MDH1 Malate dehydrogenase, cytoplasmic in Homo sapiens (entries 1 to 287 of 1439)

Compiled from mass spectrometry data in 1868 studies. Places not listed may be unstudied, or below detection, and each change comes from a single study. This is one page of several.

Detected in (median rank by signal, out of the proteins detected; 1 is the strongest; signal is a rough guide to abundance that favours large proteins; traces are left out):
- dentate gyrus: rank 10 of 4900 (1 study)
- occipital cortex: rank 19 of 3800 (1 study)
- stem cell-derived cardiomyocyte aggregates: rank 20 of 4000 (1 study)
- left ventricle: rank 23 of 5000 (5 studies, 1 to 40)
- interventricular septum: rank 28 of 5400 (1 study)
- parietal cortex: rank 25 of 3700 (1 study)
- heart left ventricle: rank 23 of 3100 (5 studies, 16 to 48)
- right ventricle myocardium: rank 22 of 2600 (1 study)
- temporal lobe: rank 27 of 3800 (1 study)
- OPM-2 cells: rank 40 of 8100 (1 study)
- brainstem: rank 29 of 4000 (1 study)
- left ventricle myocardium: rank 24 of 2700 (3 studies, 19 to 110)
- left atrium: rank 34 of 5300 (1 study)
- HD-MB03 cells: rank 32 of 4300 (2 studies, 32 to 33)
- dorsolateral prefrontal cortex: rank 27 of 2800 (1 study)
- myocardium: rank 27 of 2800 (1 study)
- hippocampal graft (Homo sapiens with Mus musculus): rank 46 of 7600 (1 study)
- cardiac organoids: rank 39 of 5200 (2 studies, 16 to 62)
- pheochromocytoma cells: rank 35 of 3600 (1 study)
- sensorimotor cortex: rank 33 of 3200 (1 study)
- frontal cortex: rank 34 of 3500 (6 studies, 6 to 100)
- amygdala: rank 25 of 1700 (1 study)
- medulla oblongata: rank 33 of 2900 (1 study)
- middle temporal gyrus: rank 36 of 3200 (1 study)
- temporal cortex: rank 45 of 4800 (2 studies, 27 to 63)
- KM12C cells: rank 54 of 6800 (1 study)
- right atrial appendage: rank 45 of 3900 (1 study)
- heart: rank 36 of 2400 (6 studies, 17 to 63)
- PSN1 cells: rank 70 of 8900 (1 study)
- motor cortex: rank 41 of 3000 (1 study)
- KM12SM cells: rank 61 of 6700 (1 study)
- cardiac microtissue: rank 43 of 3300 (1 study)
- olfactory bulb: rank 42 of 3000 (2 studies, 35 to 48)
- substantia nigra: rank 44 of 3200 (4 studies, 30 to 60)
- iPSC-derived dopaminergic neurons: rank 72 of 8800 (1 study)
- OMM2.5 cells: rank 45 of 3400 (1 study)
- brain: rank 49 of 3800 (7 studies, 22 to 270)
- cerebral cortex: rank 55 of 4600 (6 studies, 37 to 220)
- hippocampus: rank 53 of 4100 (4 studies, 36 to 76)
- differentiated neurons: rank 47 of 3200 (1 study)
- right atrium: rank 62 of 5200 (2 studies, 37 to 86)
- 2-cell embryo: rank 71 of 6100 (1 study)
- prefrontal cortex: rank 37 of 1600 (3 studies, 20 to 69)
- LPS141 cells: rank 76 of 6600 (1 study)
- type 1 skeletal muscle fibers: rank 43 of 1900 (1 study)
- arterial media: rank 26 of 670 (1 study)
- chronic lymphocytic leukemia cells: rank 63 of 3800 (3 studies, 34 to 80)
- LP-1 cells: rank 92 of 8100 (1 study)
- SK-MEL-2 cells: rank 83 of 6600 (1 study)
- iPSC-derived midbrain dopaminergic neurons: rank 85 of 6800 (2 studies, 47 to 120)
- CA1 region of hippocampus: rank 76 of 5300 (1 study)
- germinal vesicle oocytes: rank 84 of 6000 (1 study)
- QBI-293 cells: rank 91 of 7000 (1 study)
- Merkel cell carcinoma xenograft tumor (Homo sapiens with Mus musculus): rank 110 of 11000 (1 study)
- HEK293A cells: rank 73 of 4400 (1 study)
- soleus muscle: rank 76 of 4700 (2 studies, 63 to 89)
- HMy2.C1R cells: rank 98 of 7700 (1 study)
- NCI-H2030 cells: rank 84 of 5600 (2 studies, 40 to 130)
- liver metastasis: rank 94 of 7000 (1 study)
- DU145 cells: rank 88 of 6200 (2 studies, 44 to 130)
- cerebellum: rank 71 of 3700 (5 studies, 29 to 260)
- prostate cancer organoids: rank 98 of 7100 (1 study)
- QH cells: rank 70 of 3500 (1 study)
- intervertebral disc (Homo sapiens with Mycobacterium tuberculosis): rank 44 of 1400 (1 study)
- SW1463 cells: rank 110 of 8600 (1 study)
- iPSC-derived cardiomyocyte differentiation culture: rank 79 of 4400 (1 study)
- MNT-1 cells: rank 91 of 5800 (2 studies, 40 to 140)
- adrenal gland: rank 96 of 6300 (3 studies, 74 to 110)
- perirhinal cortex: rank 85 of 4900 (1 study)
- naive T cells: rank 92 of 5400 (1 study)
- entorhinal cortex: rank 87 of 4800 (1 study)
- skeletal muscle: rank 58 of 2100 (17 studies, middle half 40 to 70)
- naive B cells: rank 73 of 3300 (2 studies, 41 to 100)
- pluripotent stem cells: rank 97 of 5600 (1 study)
- patient-derived tumoroids: rank 110 of 6600 (1 study)
- microglia: rank 110 of 7200 (1 study)
- CD4+CCR6+ T cells: rank 94 of 5000 (1 study)
- cultured adipocytes: rank 100 of 6000 (1 study)
- H1792 cells: rank 74 of 2900 (1 study)
- 293T cells (Homo sapiens with Severe acute respiratory syndrome coronavirus 2): rank 120 of 7600 (1 study)
- iPSC-derived astrocytes (Homo sapiens with JC polyomavirus): rank 120 of 7600 (1 study)
- neural stem cells: rank 130 of 8400 (2 studies, 41 to 220)
- brown adipocytes: rank 78 of 3100 (1 study)
- white matter: rank 64 of 2000 (6 studies, 23 to 540)
- pancreatic neuroendocrine neoplasm: rank 120 of 7000 (1 study)
- CaOV3 cells: rank 100 of 5000 (1 study)
- H441 cells: rank 130 of 7600 (3 studies, 110 to 1500)
- endometrium: rank 92 of 4000 (1 study)
- U1 cells (Homo sapiens with Human immunodeficiency virus 1): rank 120 of 6400 (1 study)
- THP-1 macrophages: rank 84 of 3200 (11 studies, middle half 79 to 140)
- type 2 skeletal muscle fibers: rank 65 of 1900 (1 study)
- subcutaneous adipose tissue: rank 85 of 3100 (4 studies, 36 to 110)
- Ewing sarcoma cells: rank 130 of 7300 (1 study)
- H1299 cells: rank 130 of 7300 (3 studies, 120 to 200)
- Calu-3 cells (Homo sapiens with Severe acute respiratory syndrome coronavirus 2): rank 130 of 7400 (4 studies, 90 to 280)
- WM239A cells: rank 130 of 7200 (1 study)
- Kasumi-1 cells: rank 100 of 4500 (3 studies, 59 to 290)
- gingival fibroblasts (Homo sapiens with Human alphaherpesvirus 1): rank 110 of 5200 (1 study)
- MM.1S cells: rank 120 of 5600 (8 studies, middle half 63 to 200)
- SK-MEL-28 cells: rank 130 of 7000 (2 studies, 81 to 180)
- nasal epithelium ALI culture: rank 100 of 4300 (1 study)
- iPSC-derived microglia: rank 110 of 4800 (4 studies, 86 to 250)
- induced neurons: rank 120 of 5900 (5 studies, 46 to 1100)
- iPSC-derived retinal pigment epithelium: rank 140 of 7600 (1 study)
- OV81.2 cells: rank 140 of 7200 (1 study)
- MEG-01 cells: rank 140 of 7300 (2 studies, 100 to 180)
- CD3+ T cells: rank 92 of 3100 (1 study)
- cartilage chondrocytes: rank 92 of 3100 (1 study)
- midbrain organoids: rank 110 of 4400 (2 studies, 98 to 120)
- CHME3 cells: rank 100 of 3800 (1 study)
- intermediate monocytes: rank 110 of 4100 (1 study)
- synovial membrane: rank 140 of 7000 (1 study)
- nasal epithelium ALI culture (Homo sapiens with Severe acute respiratory syndrome coronavirus 2): rank 110 of 4300 (1 study)
- conventional CD4+ T cells: rank 93 of 3000 (1 study)
- placenta barrier model: rank 140 of 7000 (1 study)
- RMG-1 cells: rank 86 of 2500 (1 study)
- C1R cells: rank 81 of 2200 (1 study)
- DAOY cells: rank 130 of 5900 (2 studies, 80 to 180)
- skeletal muscle fibers: rank 80 of 2200 (7 studies, 14 to 420)
- HEL cells: rank 130 of 5500 (1 study)
- glioblastoma tumor: rank 97 of 3100 (1 study)
- iPSC-derived midbrain progenitor cells: rank 140 of 6700 (1 study)
- adipose tissue mast cells: rank 95 of 3000 (1 study)
- trophectoderm-like cells: rank 160 of 8600 (1 study)
- TT cells: rank 160 of 8100 (1 study)
- iPSC-derived cardiomyocytes: rank 120 of 4600 (8 studies, middle half 50 to 160)
- Mono-Mac-6 cells: rank 140 of 6000 (1 study)
- SK-MEL-147 cells: rank 160 of 8000 (1 study)
- intestinal organoid monolayers (Homo sapiens with microbial community): rank 140 of 6300 (1 study)
- Flp-In T-REx 293 cells: rank 160 of 8300 (1 study)
- EGI-1 cells: rank 140 of 5800 (1 study)
- iPSC-derived macrophages: rank 120 of 4500 (4 studies, 30 to 1000)
- KM12L4a cells: rank 140 of 5600 (1 study)
- C3A cells: rank 110 of 3400 (1 study)
- primary hepatocytes: rank 130 of 4900 (3 studies, 110 to 200)
- telencephalic organoids: rank 140 of 5900 (1 study)
- mammary xenograft tumor (Homo sapiens with Mus musculus): rank 170 of 8100 (1 study)
- BLM cells: rank 160 of 7700 (1 study)
- OCI-AML2 cells: rank 140 of 5200 (2 studies, 110 to 160)
- regulatory T cells: rank 100 of 3100 (1 study)
- pancreatic cancer cells: rank 150 of 6300 (3 studies, 70 to 830)
- NCI-H660 cells: rank 180 of 9500 (1 study)
- blastocyst: rank 140 of 5800 (1 study)
- PL-21 cells: rank 140 of 5700 (1 study)
- mobilized peripheral blood CD34+ cells: rank 170 of 8300 (1 study)
- monocyte-derived dendritic cells: rank 87 of 2100 (1 study)
- pancreatic duct-like organoids: rank 140 of 5200 (2 studies)
- anterior lens capsule: rank 140 of 5500 (1 study)
- memory T cells: rank 140 of 5500 (1 study)
- lens: rank 57 of 880 (2 studies, 44 to 70)
- THP-1 cells: rank 130 of 4400 (20 studies, middle half 74 to 190)
- neurons: rank 150 of 5800 (1 study)
- SIG-M5 cells: rank 150 of 5800 (1 study)
- iPSC-derived neurons: rank 160 of 6800 (6 studies, 53 to 220)
- neuroepithelial stem cells: rank 110 of 3200 (1 study)
- glioma stem cells: rank 160 of 7000 (3 studies, 79 to 180)
- leukemic stem/progenitor cells: rank 170 of 7800 (1 study)
- pancreatic islets: rank 130 of 4700 (3 studies, 83 to 190)
- bone marrow plasma cells: rank 140 of 4900 (2 studies, 120 to 160)
- olfactory mucosa: rank 110 of 3300 (1 study)
- skin tumor: rank 120 of 3500 (2 studies, 87 to 150)
- UPMM3 cells: rank 110 of 3200 (1 study)
- MM6 cells: rank 150 of 5900 (1 study)
- ME-1 cells: rank 150 of 5800 (1 study)
- U-937 cells: rank 140 of 4900 (7 studies, 79 to 240)
- cerebral organoids: rank 150 of 5400 (9 studies, middle half 110 to 200)
- LS180 cells: rank 210 of 11000 (1 study)
- retina: rank 130 of 4100 (2 studies, 110 to 150)
- differentiated neural progenitor cells: rank 160 of 5900 (1 study)
- lymph node perfusate: rank 78 of 1500 (1 study)
- CD34+ hematopoietic stem/progenitor cells: rank 170 of 7000 (1 study)
- tumor-associated macrophages: rank 140 of 4700 (2 studies, 59 to 220)
- iPSC-derived cortical neurons: rank 150 of 5500 (2 studies, 120 to 180)
- double-positive cells: rank 160 of 5800 (1 study)
- choroid plexus organoids: rank 160 of 6300 (1 study)
- MDA-MB-468 cells: rank 160 of 5600 (5 studies, 140 to 500)
- HEK293 Flp-In cells: rank 190 of 8400 (1 study)
- retinal pigment epithelium: rank 180 of 7100 (1 study)
- AC16 cells: rank 170 of 6500 (2 studies, 110 to 240)
- LX-2 cells: rank 180 of 7300 (2 studies, 120 to 240)
- LUHMES cells: rank 150 of 4700 (2 studies, 130 to 160)
- AMO-1 cells: rank 130 of 3900 (2 studies, 70 to 200)
- WaGa cells (Homo sapiens with Merkel cell polyomavirus): rank 140 of 4200 (1 study)
- reticulocytes: rank 73 of 1200 (1 study)
- colon goblet cells: rank 180 of 6800 (1 study)
- thoracic aorta: rank 180 of 6800 (1 study)
- MUTZ-3 cells: rank 140 of 4200 (1 study)
- dermal interstitial fluid: rank 78 of 1300 (1 study)
- CD4+ T cells: rank 110 of 2700 (5 studies, 49 to 830)
- COR-L24 cells: rank 200 of 8500 (1 study)
- upper respiratory tract swabs (Homo sapiens with Severe acute respiratory syndrome coronavirus 2): rank 76 of 1200 (1 study)
- PC-3 cells: rank 170 of 5800 (10 studies, middle half 110 to 230)
- anus: rank 110 of 2600 (1 study)
- HepG2 cells: rank 170 of 5800 (21 studies, middle half 110 to 250)
- HFFF2 cells (Homo sapiens with Human betaherpesvirus 5): rank 180 of 6800 (1 study)
- GSC456 glioblastoma stem cells: rank 190 of 7000 (1 study)
- A2780 cells: rank 170 of 6100 (4 studies, 130 to 450)
- H292 cells: rank 92 of 1700 (1 study)
- PLB-985 cells: rank 170 of 5900 (1 study)
- SaOS-2 cells: rank 190 of 7000 (1 study)
- skin mast cells: rank 120 of 2900 (1 study)
- THP-1 cells (Homo sapiens with Mycobacterium marinum): rank 130 of 3100 (1 study)
- T cells: rank 140 of 3700 (7 studies, 53 to 310)
- HCC1937 cells: rank 150 of 4100 (1 study)
- EA.hy926 cells: rank 200 of 7900 (2 studies, 190 to 220)
- SH-SY5Y cells: rank 190 of 7100 (16 studies, middle half 150 to 280)
- colon submucosa/wall: rank 130 of 3000 (1 study)
- 3D bone model: rank 130 of 3300 (1 study)
- brain organoids (Homo sapiens with Oropouche virus): rank 170 of 5200 (1 study)
- CD8+ CAR-T cells: rank 190 of 6400 (1 study)
- DLD-1 cells: rank 150 of 4200 (8 studies, middle half 130 to 160)
- MKL-1 cells (Homo sapiens with Merkel cell polyomavirus): rank 150 of 3900 (1 study)
- UPMM2 cells: rank 130 of 3000 (1 study)
- iPSC-derived neuronal cells: rank 210 of 7600 (1 study)
- terminal ileum: rank 92 of 1500 (1 study)
- HEL92.1.7 cells: rank 180 of 5800 (1 study)
- hTERT RPE-1 cells: rank 200 of 7100 (3 studies, 140 to 490)
- LNCaP AI cells: rank 200 of 6700 (1 study)
- CD8+ T cells: rank 120 of 2400 (4 studies, 72 to 160)
- lymphoma cell lines: rank 230 of 9100 (1 study)
- MD55A3 cells: rank 210 of 7700 (1 study)
- red blood cells: rank 54 of 480 (8 studies, middle half 45 to 100)
- medulloblastoma: rank 210 of 7700 (2 studies, 150 to 280)
- B cells: rank 130 of 2900 (3 studies, 39 to 290)
- seminal vesicle: rank 110 of 1800 (1 study)
- proximal colon: rank 98 of 1600 (1 study)
- ACHN cells: rank 150 of 3400 (1 study)
- Ramos cells: rank 170 of 4500 (5 studies, 100 to 270)
- A1847 cells: rank 170 of 4400 (1 study)
- iPSC-derived endothelial cells: rank 210 of 6700 (1 study)
- LM3 cells: rank 180 of 5300 (1 study)
- cervical squamous cell carcinoma cells: rank 200 of 6300 (1 study)
- PeTa cells: rank 150 of 3700 (1 study)
- NT2 cells: rank 200 of 6100 (2 studies, 68 to 330)
- 293T cells: rank 190 of 5400 (2 studies, 120 to 250)
- Panc-1 cells: rank 190 of 5600 (8 studies, middle half 160 to 200)
- tear fluid: rank 120 of 2100 (8 studies, middle half 86 to 150)
- bile: rank 120 of 2000 (2 studies, 110 to 120)
- H9 embryonic stem cells: rank 170 of 4600 (1 study)
- visceral adipose tissue: rank 120 of 2300 (3 studies, 51 to 180)
- 143B cells: rank 170 of 4500 (1 study)
- MCF7 and T47D cells: rank 220 of 7400 (1 study)
- SeAx cells: rank 150 of 3500 (1 study)
- appendix: rank 120 of 2000 (1 study)
- cholangiocytes: rank 220 of 7500 (1 study)
- MV4-11 cells: rank 210 of 6300 (6 studies, 110 to 390)
- Ishikawa cells: rank 190 of 5400 (2 studies, 140 to 250)
- H4 neuroglioma cells: rank 150 of 3500 (1 study)
- intervertebral disc: rank 97 of 1400 (1 study)
- low-grade serous ovarian carcinoma cell lines: rank 190 of 5500 (1 study)
- epidermis of skin equivalent: rank 160 of 3700 (1 study)
- skin-derived mast cells: rank 170 of 4100 (1 study)
- OCI-AML5 cells: rank 200 of 5900 (1 study)
- induced pluripotent stem cells: rank 220 of 7000 (20 studies, middle half 130 to 310)
- ascending colon: rank 120 of 2300 (1 study)
- bone marrow reticulocytes: rank 110 of 1700 (1 study)
- paraganglioma: rank 160 of 3500 (1 study)
- KURAMOCHI cells: rank 190 of 5100 (1 study)
- Caki-2 cells: rank 120 of 2100 (2 studies, 84 to 160)
- HepaRG cells: rank 120 of 2200 (3 studies, 110 to 250)
- A549 cells (Homo sapiens with Influenza A virus): rank 220 of 7100 (4 studies, 100 to 430)
- THP-1 macrophages (Homo sapiens with Vaccinia virus): rank 230 of 7200 (1 study)
- distal colon: rank 110 of 1600 (1 study)
- SD-1 cells: rank 200 of 5700 (1 study)
- BT-20 cells: rank 210 of 6000 (2 studies, 140 to 280)
- ovarian tumor: rank 230 of 7300 (3 studies, 97 to 250)
- PANC-1 and stellate cell co-culture: rank 130 of 2200 (1 study)
- SKM-1 cells: rank 210 of 6000 (1 study)
- premotor cortex: rank 160 of 3700 (1 study)
- articular chondrocytes: rank 170 of 4000 (2 studies, 76 to 270)
- A375R cells: rank 200 of 5600 (1 study)
- AML blasts: rank 210 of 5800 (2 studies, 150 to 260)
- 22Rv1 cells: rank 200 of 5100 (9 studies, middle half 120 to 230)
- SiHa cells (Homo sapiens with Human papillomavirus type 16): rank 170 of 3900 (1 study)
- LOUCY cells: rank 170 of 3600 (1 study)
- tumor: rank 220 of 6200 (1 study)
- CD8+ T cell clones: rank 150 of 2800 (1 study)
- gingival crevicular fluid (Homo sapiens with microbial community): rank 140 of 2500 (1 study)
- hESC-derived organoids: rank 230 of 7200 (1 study)
- teratoma: rank 160 of 3400 (1 study)
- ileum: rank 160 of 3500 (1 study)
- OVSAHO cells: rank 200 of 5000 (1 study)
- SQ20B cells: rank 160 of 3200 (1 study)
- SK-MEL-239 cells: rank 190 of 4700 (1 study)
- oocytes: rank 120 of 1900 (1 study)
- A549 cells: rank 220 of 6200 (33 studies, middle half 150 to 290)
- limbal epithelial stem cells: rank 180 of 4100 (1 study)